**Poxin (OPG188) in Vaccinia virus**

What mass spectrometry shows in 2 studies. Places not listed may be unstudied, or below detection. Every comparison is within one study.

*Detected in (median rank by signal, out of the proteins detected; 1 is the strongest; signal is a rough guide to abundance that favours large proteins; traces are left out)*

HFFF-TERT fibroblasts (Homo sapiens with Vaccinia virus)	#760 of 7200 (1 study)

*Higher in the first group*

human HFFF-TERT fibroblasts | vaccinia virus 4 h vs 18 h mock | 11× (n=3)
human HFFF-TERT fibroblasts | vaccinia virus 6 h vs 18 h mock | 17× (n=3)
human HFFF-TERT fibroblasts | vaccinia virus 8 h vs 18 h mock | 21× (n=3)
human HFFF-TERT fibroblasts | vaccinia virus 12 h vs 18 h mock | 26× (n=3); this study has 2 more such comparisons
human PANC-1 pancreatic carcinoma cells | vvDD-IL15 vaccinia virus infection vs mock | 2.6× (n=4)
human PANC-1 pancreatic carcinoma cells | vvDD-IL2 vaccinia virus infection vs mock | 2.2× (n=4)

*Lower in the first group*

human HFFF-TERT fibroblasts | MG132 (from 2 h after infection) vs no MG132, in vaccinia virus infection at 12 h | 1.3× (n=3)

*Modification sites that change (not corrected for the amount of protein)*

S218 phosphorylation (Q01225): human PANC-1 pancreatic carcinoma cells | vvDD-IL2 vaccinia virus infection vs mock | 3.1× higher (n=4)